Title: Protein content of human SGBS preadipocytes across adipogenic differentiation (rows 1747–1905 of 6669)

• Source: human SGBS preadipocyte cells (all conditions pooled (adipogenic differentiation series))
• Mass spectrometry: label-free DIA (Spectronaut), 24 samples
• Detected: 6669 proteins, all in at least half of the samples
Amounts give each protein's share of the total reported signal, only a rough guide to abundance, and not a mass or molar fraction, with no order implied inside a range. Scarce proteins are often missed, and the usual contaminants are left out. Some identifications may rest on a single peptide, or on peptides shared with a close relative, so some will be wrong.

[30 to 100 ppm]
AACS (Acetoacetyl-CoA synthetase); ACAD8 (Isobutyryl-CoA dehydrogenase, mitochondrial); ADIPOQ (Adiponectin); AKR1C3 (Aldo-keto reductase family 1 member C3); ALG11 (GDP-Man:Man(3)GlcNAc(2)-PP-Dol alpha-1,2-mannosyltransferase); APPL2 (DCC-interacting protein 13-beta); ARAP3 (Arf-GAP with Rho-GAP domain, ANK repeat and PH domain-containing protein 3); ARFGAP2 (ADP-ribosylation factor GTPase-activating protein 2); ARHGEF1 (Rho guanine nucleotide exchange factor 1); ARHGEF2 (Rho guanine nucleotide exchange factor 2); ARSA (Arylsulfatase A); ARSB (Arylsulfatase B).
BUB3 (Mitotic checkpoint protein BUB3); BZW2 (eIF5-mimic protein 1); CAVIN2 (Caveolae-associated protein 2); CBR3 (Carbonyl reductase [NADPH] 3); CCAR1 (Cell division cycle and apoptosis regulator protein 1); CHCHD10 (Coiled-coil-helix-coiled-coil-helix domain-containing protein 10, mitochondrial); CHMP1A (Charged multivesicular body protein 1a); CIAO2B (Cytosolic iron-sulfur assembly component 2B); CNOT8 (CCR4-NOT transcription complex subunit 8); COMT (Catechol O-methyltransferase); COPS5 (COP9 signalosome complex subunit 5); CSDE1 (Cold shock domain-containing protein E1).
CTSA (Lysosomal protective protein); DDAH2 (Putative hydrolase DDAH2); DDX31 (ATP-dependent DNA helicase DDX31); DERL2 (Derlin-2); DHRS7 (Dehydrogenase/reductase SDR family member 7); DICER1 (Endoribonuclease Dicer); DMD (Dystrophin); DNAJA2 (DnaJ homolog subfamily A member 2); DNAJB1 (DnaJ homolog subfamily B member 1); DOCK11 (Dedicator of cytokinesis protein 11); DRG1 (Developmentally-regulated GTP-binding protein 1); DUSP23 (Dual specificity protein phosphatase 23).
EBNA1BP2 (Probable rRNA-processing protein EBP2); EEF1E1 (Eukaryotic translation elongation factor 1 epsilon-1); EIF2AK2 (Interferon-induced, double-stranded RNA-activated protein kinase); EIF3D (Eukaryotic translation initiation factor 3 subunit D); EIF3L (Eukaryotic translation initiation factor 3 subunit L); EIF4A2 (Eukaryotic initiation factor 4A-II); EIF4B (Eukaryotic translation initiation factor 4B); ENSA (Alpha-endosulfine); FAM98A (Protein FAM98A); FHIP2B (FHF complex subunit HOOK-interacting protein 2B); FKBP4 (Peptidyl-prolyl cis-trans isomerase FKBP4); FLOT2 (Flotillin-2).
FSTL1 (Follistatin-related protein 1); GALM (Galactose mutarotase); GGCT (Gamma-glutamylcyclotransferase); GLS (Glutaminase kidney isoform, mitochondrial); GSDMD (Gasdermin-D); GUK1 (Guanylate kinase); H2AZ1/H2AZ2 (Histone H2A.Z); HGS (Hepatocyte growth factor-regulated tyrosine kinase substrate); HNRNPH2 (Heterogeneous nuclear ribonucleoprotein H2); HPRT1 (Hypoxanthine-guanine phosphoribosyltransferase); HSBP1 (Heat shock factor-binding protein 1); HUWE1 (E3 ubiquitin-protein ligase HUWE1).
HYI (Putative hydroxypyruvate isomerase); ILK (Scaffold protein ILK); ITGA2 (Integrin alpha-2); LAMA2 (Laminin subunit alpha-2); LCLAT1 (Lysocardiolipin acyltransferase 1); LEMD2 (LEM domain-containing protein 2); LETMD1 (LETM1 domain-containing protein 1); LMCD1 (LIM and cysteine-rich domains protein 1); LPIN1 (Phosphatidate phosphatase LPIN1); MAGOH/MAGOHB (Protein mago nashi homolog); MAN2B2 (Epididymis-specific alpha-mannosidase); MIA3 (Transport and Golgi organization protein 1 homolog).
MLYCD (Malonyl-CoA decarboxylase, mitochondrial); MPRIP (Myosin phosphatase Rho-interacting protein); MRPL2 (Large ribosomal subunit protein uL2m); MRPL28 (Large ribosomal subunit protein bL28m); MRPL43 (Large ribosomal subunit protein mL43); MRPL44 (Large ribosomal subunit protein mL44); MTAP (S-methyl-5'-thioadenosine phosphorylase); MYBBP1A (Myb-binding protein 1A); NAPG (Gamma-soluble NSF attachment protein); NDUFAF3 (NADH dehydrogenase [ubiquinone] 1 alpha subcomplex assembly factor 3); NDUFS4 (NADH dehydrogenase [ubiquinone] iron-sulfur protein 4, mitochondrial); NDUFV3 (NADH dehydrogenase [ubiquinone] flavoprotein 3, mitochondrial).
NFS1 (Cysteine desulfurase); NUDT16 (U8 snoRNA-decapping enzyme); NUDT21 (Cleavage and polyadenylation specificity factor subunit 5); OAT (Ornithine aminotransferase, mitochondrial); OSBP (Oxysterol-binding protein 1); PCBD2 (Pterin-4-alpha-carbinolamine dehydratase 2); PCNA (Proliferating cell nuclear antigen); PCYT1A (Choline-phosphate cytidylyltransferase A); PGM2 (Phosphopentomutase); PIGS (GPI-anchor transamidase component PIGS); PLA2G4A (Cytosolic phospholipase A2); PML (Protein PML).
PNP (Purine nucleoside phosphorylase); PPM1B (Protein phosphatase 1B); PRORP (Mitochondrial ribonuclease P catalytic subunit); PSMD12 (26S proteasome non-ATPase regulatory subunit 12); PTGR2 (Prostaglandin reductase 2); PTGS1 (Prostaglandin G/H synthase 1); PTX3 (Pentraxin-related protein PTX3); PYCARD (Apoptosis-associated speck-like protein containing a CARD); RAB34 (Ras-related protein Rab-34); RAB5A (Ras-related protein Rab-5A); RAB8A (Ras-related protein Rab-8A); RAD23B (UV excision repair protein RAD23 homolog B).
RBCK1 (RanBP-type and C3HC4-type zinc finger-containing protein 1); RBM12 (RNA-binding protein 12); RCC1 (Regulator of chromosome condensation); REEP6 (Receptor expression-enhancing protein 6); RMND1 (Required for meiotic nuclear division protein 1 homolog); ROCK1 (Rho-associated protein kinase 1); RP2 (Protein XRP2); RSU1 (Ras suppressor protein 1); SEC24C (Protein transport protein Sec24C); SENP3 (Sentrin-specific protease 3); SEPHS1 (Selenide, water dikinase 1); SIAE (Sialate O-acetylesterase).
SNF8 (Vacuolar-sorting protein SNF8); SNRNP27 (U4/U6.U5 small nuclear ribonucleoprotein 27 kDa protein); SNRNP40 (U5 small nuclear ribonucleoprotein 40 kDa protein); SNX12 (Sorting nexin-12); SP100 (Nuclear autoantigen Sp-100); SPCS2 (Signal peptidase complex subunit 2); SPPL2A (Signal peptide peptidase-like 2A); SPR (Sepiapterin reductase); SPTLC1 (Serine palmitoyltransferase 1); STARD3NL (STARD3 N-terminal-like protein); STAT6 (Signal transducer and activator of transcription 6); STIM1 (Stromal interaction molecule 1).
STRN3 (Striatin-3); STUB1 (E3 ubiquitin-protein ligase CHIP); STX8 (Syntaxin-8); SUOX (Sulfite oxidase, mitochondrial); SUPV3L1 (ATP-dependent RNA helicase SUPV3L1, mitochondrial); SYNM (Synemin); TATDN1 (Deoxyribonuclease TATDN1); THBS1 (Thrombospondin-1); TM9SF4 (Transmembrane 9 superfamily member 4); TMOD3 (Tropomodulin-3); TPR (Nucleoprotein TPR); TRAPPC11 (Trafficking protein particle complex subunit 11).
TRAPPC5 (Trafficking protein particle complex subunit 5); TUBB1 (Tubulin beta-1 chain); TWF2 (Twinfilin-2); UBE4B (Ubiquitin conjugation factor E4 B); UCHL5 (Ubiquitin carboxyl-terminal hydrolase isozyme L5); UFC1 (Ubiquitin-fold modifier-conjugating enzyme 1); UMPS (Uridine 5'-monophosphate synthase); UQCC1 (Ubiquinol-cytochrome c reductase complex assembly factor 1); VBP1 (Prefoldin subunit 3); VCAN (Versican core protein); VPS33A (Vacuolar protein sorting-associated protein 33A); VPS37C (Vacuolar protein sorting-associated protein 37C).
WDR18 (WD repeat-containing protein 18); XPO1 (Exportin-1); YME1L1 (ATP-dependent zinc metalloprotease YME1L1).